# Importin subunit alpha-6 (kpna5) in Danio rerio

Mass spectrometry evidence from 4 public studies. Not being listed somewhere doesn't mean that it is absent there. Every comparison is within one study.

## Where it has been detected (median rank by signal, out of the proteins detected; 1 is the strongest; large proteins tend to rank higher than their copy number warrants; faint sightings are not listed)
embryo [#1700 of 7700 (1 study)]
larval trunk [#2300 of 5700 (1 study)]
larva [#3400 of 6000 (1 study)]
PAC2 cells [#3800 of 6400 (1 study)]